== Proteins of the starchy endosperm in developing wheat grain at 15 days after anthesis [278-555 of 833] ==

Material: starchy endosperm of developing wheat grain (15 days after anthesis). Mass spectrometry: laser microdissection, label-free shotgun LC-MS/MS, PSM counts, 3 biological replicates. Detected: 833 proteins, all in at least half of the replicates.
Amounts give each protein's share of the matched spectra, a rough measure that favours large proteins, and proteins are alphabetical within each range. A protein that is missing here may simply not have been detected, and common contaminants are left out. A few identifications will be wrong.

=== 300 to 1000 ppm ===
Gene or accession,Name
A0A096ULK8,Uncharacterized protein
A0A1D5RQE5,Uncharacterized protein
A0A1D5RV99,Uncharacterized protein
A0A1D5RVB3,Phosphotransferase
A0A1D5RWU1,Uncharacterized protein
A0A1D5RXL0,Uncharacterized protein
A0A1D5RXT4,Uncharacterized protein
A0A1D5RZH5,Uncharacterized protein
A0A1D5S042,Uncharacterized protein
A0A1D5S0J2,Uncharacterized protein
A0A1D5SAE3,60S ribosomal protein L18a
A0A1D5SCP6,Uncharacterized protein
A0A1D5SEZ4,Uncharacterized protein
A0A1D5SI36,Proteasome subunit beta type
A0A1D5SNU7,Uncharacterized protein
A0A1D5SQU7,V-type proton ATPase subunit C
A0A1D5SR31,Phosphotransferase
A0A1D5SU27,Uncharacterized protein
A0A1D5SW06,Phospho-2-dehydro-3-deoxyheptonate aldolase
A0A1D5SZ58,Uncharacterized protein
A0A1D5T0R1,Uncharacterized protein
A0A1D5T2N4,Uncharacterized protein
A0A1D5T409,Uncharacterized protein
A0A1D5T660,Uncharacterized protein
A0A1D5T7L9,Uncharacterized protein
A0A1D5T9N4,Uncharacterized protein
A0A1D5TE37,Uncharacterized protein
A0A1D5TFM6,Uncharacterized protein
A0A1D5TI83,Uncharacterized protein
A0A1D5TJX7,Uncharacterized protein
A0A1D5TKT7,Uncharacterized protein
A0A1D5TLD8,Uncharacterized protein
A0A1D5TLL5,Uncharacterized protein
A0A1D5TRU3,Uncharacterized protein
A0A1D5TS16,Uncharacterized protein
A0A1D5TTF2,Uncharacterized protein
A0A1D5U1A3,Uncharacterized protein
A0A1D5U5Q6,Uncharacterized protein
A0A1D5UBN5,UMP-CMP kinase
A0A1D5UGI3,Uncharacterized protein
A0A1D5UMA9,Uncharacterized protein
A0A1D5URI6,Uncharacterized protein
A0A1D5UW17,Zeta-carotene desaturase
A0A1D5UZ81,Uncharacterized protein
A0A1D5V2Y6,Uncharacterized protein
A0A1D5V3H4,Uncharacterized protein
A0A1D5V4H4,Uncharacterized protein
A0A1D5V7B4,Uncharacterized protein
A0A1D5V9I0,Uncharacterized protein
A0A1D5VCB9,Uncharacterized protein
A0A1D5VDQ8,Uncharacterized protein
A0A1D5VEP3,Uncharacterized protein
A0A1D5VF15,Pectinesterase
A0A1D5VF80,Uncharacterized protein
A0A1D5VHJ2,Uncharacterized protein
A0A1D5VK82,Uncharacterized protein
A0A1D5VLL6,Uncharacterized protein
A0A1D5VT74,Fructose-bisphosphate aldolase
A0A1D5W0W7,Uncharacterized protein
A0A1D5W2P2,Uncharacterized protein
A0A1D5W2X6,Uncharacterized protein
A0A1D5W5M2,Uncharacterized protein
A0A1D5W5U9,Uncharacterized protein
A0A1D5W7B4,Uncharacterized protein
A0A1D5W7D7,Uncharacterized protein
A0A1D5W9W3,Pyruvate kinase
A0A1D5WA93,Uncharacterized protein
A0A1D5WAS5,Uncharacterized protein
A0A1D5WJP9,Uncharacterized protein
A0A1D5WL41,Uncharacterized protein
A0A1D5WLE7,Uncharacterized protein
A0A1D5WML9,Uncharacterized protein
A0A1D5WN94,Beta-adaptin-like protein
A0A1D5WPC4,Uncharacterized protein
A0A1D5WSE2,Ubiquitinyl hydrolase 1
A0A1D5WTW7,Uncharacterized protein
A0A1D5WV40,Uncharacterized protein
A0A1D5WWI8,Uncharacterized protein
A0A1D5WX26,Uncharacterized protein
A0A1D5WXK4,Uncharacterized protein
A0A1D5X245,Uncharacterized protein
A0A1D5X2B3,Uncharacterized protein
A0A1D5X7C5,Protein disulfide-isomerase
A0A1D5X8T9,Uncharacterized protein
A0A1D5XB89,Uncharacterized protein
A0A1D5XEW1,Proteasome subunit alpha type
A0A1D5XF28,Uncharacterized protein
A0A1D5XFF9,Uncharacterized protein
A0A1D5XGN9,Uncharacterized protein
A0A1D5XHD5,Uncharacterized protein
A0A1D5XKL4,Uncharacterized protein
A0A1D5XL00,Uncharacterized protein
A0A1D5XQ16,Uncharacterized protein
A0A1D5XQ87,Alanine--tRNA ligase
A0A1D5XQV1,Fructose-bisphosphate aldolase
A0A1D5XSG3,Aminopeptidase
A0A1D5XUI4,Uncharacterized protein
A0A1D5XV20,Proteasome subunit alpha type
A0A1D5XVG2,Uncharacterized protein
A0A1D5XX02,Uncharacterized protein
A0A1D5XXY5,Uncharacterized protein
A0A1D5XZK2,Uncharacterized protein
A0A1D5Y017,Uncharacterized protein
A0A1D5Y2T1,Coatomer subunit alpha
A0A1D5Y368,Uncharacterized protein
A0A1D5Y386,Uncharacterized protein
A0A1D5Y3I8,Uncharacterized protein
A0A1D5Y4R6,Non-specific serine/threonine protein kinase
A0A1D5Y679,Uncharacterized protein
A0A1D5Y6E9,Uncharacterized protein
A0A1D5Y818,Uncharacterized protein
A0A1D5Y8D8,Uncharacterized protein
A0A1D5YF58,Lysine--tRNA ligase
A0A1D5YGF5,Uncharacterized protein
A0A1D5YIV6,Uncharacterized protein
A0A1D5YJ51,Uncharacterized protein
A0A1D5YNH1,Signal recognition particle subunit SRP68
A0A1D5YR68,Uncharacterized protein
A0A1D5YRP7,Citrate synthase
A0A1D5YV33,Uncharacterized protein
A0A1D5YWA9,Uncharacterized protein
A0A1D5YWR2,"Succinate dehydrogenase [ubiquinone] flavoprotein subunit, mitochondrial"
A0A1D5YX75,Uncharacterized protein
A0A1D5YXC6,Uncharacterized protein
A0A1D5YXH6,Uncharacterized protein
A0A1D5Z0L3,Mitochondrial Rho GTPase
A0A1D5Z541,Uncharacterized protein
A0A1D5Z8U2,Uncharacterized protein
A0A1D5Z9X7,Uncharacterized protein
A0A1D5ZKG3,Uncharacterized protein
A0A1D5ZMP0,Uncharacterized protein
A0A1D5ZN88,Uncharacterized protein
A0A1D5ZTK8,Uncharacterized protein
A0A1D5ZW40,Acyl-[acyl-carrier-protein] hydrolase
A0A1D6A1B6,Uncharacterized protein
A0A1D6A213,Uncharacterized protein
A0A1D6A4N1,Uncharacterized protein
A0A1D6A860,Uncharacterized protein
A0A1D6AC93,DNA helicase
A0A1D6AIF0,Citrate synthase
A0A1D6AIH2,Uncharacterized protein
A0A1D6APV3,Uncharacterized protein
A0A1D6AU31,Uncharacterized protein
A0A1D6AWA4,Uncharacterized protein
A0A1D6AXG8,Uncharacterized protein
A0A1D6B2C5,Uncharacterized protein
A0A1D6B318,Annexin
A0A1D6B4X5,Uncharacterized protein
A0A1D6B4Y9,Uncharacterized protein
A0A1D6BAG6,Uncharacterized protein
A0A1D6BCA6,Uncharacterized protein
A0A1D6BHG3,Transmembrane 9 superfamily member
A0A1D6BHS4,Uncharacterized protein
A0A1D6BJN4,Uncharacterized protein
A0A1D6BMK2,Uncharacterized protein
A0A1D6BML0,Uncharacterized protein
A0A1D6BMW2,Uncharacterized protein
A0A1D6BMX1,Uncharacterized protein
A0A1D6BNR2,Uncharacterized protein
A0A1D6BPU7,Uncharacterized protein
A0A1D6BVB5,"6-phosphogluconate dehydrogenase, decarboxylating"
A0A1D6BVL3,Uncharacterized protein
A0A1D6BVN0,Uncharacterized protein
A0A1D6BWD3,Uncharacterized protein
A0A1D6C1Y5,Uncharacterized protein
A0A1D6C2C1,Uncharacterized protein
A0A1D6C475,Uncharacterized protein
A0A1D6C5K7,Uncharacterized protein
A0A1D6CEN8,Uncharacterized protein
A0A1D6CK38,Uncharacterized protein
A0A1D6CL77,Uncharacterized protein
A0A1D6CQP0,Nicalin
A0A1D6CRM7,Uncharacterized protein
A0A1D6CST6,Phosphoglycerate kinase
A0A1D6CUM8,Uncharacterized protein
A0A1D6CVN2,Polyadenylate-binding protein
A0A1D6CVX8,Uncharacterized protein
A0A1D6CWR2,Uncharacterized protein
A0A1D6CXJ6,Uncharacterized protein
A0A1D6CY87,Uncharacterized protein
A0A1D6D2G0,Uncharacterized protein
A0A1D6D2N0,Uncharacterized protein
A0A1D6D384,Uncharacterized protein
A0A1D6D3P6,Uncharacterized protein
A0A1D6D3S8,Uncharacterized protein
A0A1D6DE65,Threonine dehydratase
A0A1D6DEM6,Uncharacterized protein
A0A1D6DKE2,Uncharacterized protein
A0A1D6DKP7,Uncharacterized protein
A0A1D6DKR9,Uncharacterized protein
A0A1D6DL02,Uncharacterized protein
A0A1D6DLT8,Uncharacterized protein
A0A1D6DLV4,Uncharacterized protein
A0A1D6DMS2,Uncharacterized protein
A0A1D6RDS0,Uncharacterized protein
A0A1D6RDT6,Uncharacterized protein
A0A1D6RDZ0,Uncharacterized protein
A0A1D6RG56,Uncharacterized protein
A0A1D6RGH5,Uncharacterized protein
A0A1D6RJF3,Uncharacterized protein
A0A1D6RJV6,Uncharacterized protein
A0A1D6RK75,Uncharacterized protein
A0A1D6RL89,Uncharacterized protein
A0A1D6RLH8,Uncharacterized protein
A0A1D6RRI2,Uncharacterized protein
A0A1D6RSV2,Uncharacterized protein
A0A1D6RTP1,Uncharacterized protein
A0A1D6RVU9,Uncharacterized protein
A0A1D6RWI3,Uncharacterized protein
A0A1D6RXI3,Uncharacterized protein
A0A1D6S123,Uncharacterized protein
A0A1D6S129,Uncharacterized protein
A0A1D6S217,Uncharacterized protein
A0A1D6S6G4,Uncharacterized protein
A0A1D6S992,Uncharacterized protein
A0A1D6SCT1,Uncharacterized protein
ACT-1,Actin
eIF3g,Eukaryotic translation initiation factor 3 subunit G
Gli-1,Gamma-gliadin
GluB3-1,Low molecular weight glutenin subunit
Hsp90.1-B1,Heat shock protein 90
lmw-gs,LMW-glutenin P3-6
LOC123044945,Putative SNAP receptor protein
LOC123050978,Uncharacterized protein
LOC123051706,Cysteine proteinase inhibitor
LOC123051872,Alpha/beta hydrolase fold-3 domain-containing protein
LOC123054036,STI1 domain-containing protein
LOC123057740,Actin
LOC123061720,60S ribosomal protein L18a
LOC123080685,Pyrroline-5-carboxylate reductase
LOC123096950,Uncharacterized protein
LOC123105296,Endoplasmic reticulum vesicle transporter C-terminal domain-containing protein
LOC123139912,SNARE
LOC123149342,Glutaredoxin domain-containing protein
LOC123188239,SEC7 domain-containing protein
nad9,30 kDa subunit of complex I NADH dehydrogenase
NAS9-A,Nicotianamine synthase
P08489,"Glutenin, high molecular weight subunit PW212"
PFP-BETA,Pyrophosphate--fructose 6-phosphate 1-phosphotransferase subunit beta
PURA,"Adenylosuccinate synthetase, chloroplastic"
rbcL,Ribulose bisphosphate carboxylase large chain
TRAES_3BF047700020CFD_c1,GB1/RHD3-type G domain-containing protein
TRAES_3BF078000020CFD_c1,Uncharacterized protein
TUBA-5D,Tubulin alpha chain
W4ZRZ2,Uncharacterized protein
W4ZTR7,Proteasome subunit beta type
W4ZZ38,Uncharacterized protein
W4ZZE8,Uncharacterized protein
W5AC26,Uncharacterized protein
W5ALZ8,Uncharacterized protein
W5AMP7,Uncharacterized protein
W5AS54,Uncharacterized protein
W5ASI9,Uncharacterized protein
W5ATC6,Aldose 1-epimerase
W5ATQ6,Uncharacterized protein
W5B3S8,Uncharacterized protein
W5B855,Uncharacterized protein
W5BBN2,Uncharacterized protein
W5BHJ0,Diacylglycerol kinase
W5BNP0,Uncharacterized protein
W5BPQ7,Uncharacterized protein
W5DUX9,Uncharacterized protein
W5DX68,Arogenate dehydratase
W5DXJ4,Uncharacterized protein
W5E6K6,Uncharacterized protein
W5EDW1,Uncharacterized protein
W5EU16,Cysteine proteinase inhibitor
W5F377,Polyadenylate-binding protein
W5F6Q2,Uncharacterized protein
W5FR58,Uncharacterized protein
W5FY62,Glucose-6-phosphate isomerase
W5FYH5,Uncharacterized protein
W5G6L7,Uncharacterized protein
W5GAC6,Annexin
W5GUD5,Uncharacterized protein
W5GXB0,Uncharacterized protein
W5H3N4,Proteasome subunit alpha type
W5H7C3,Uncharacterized protein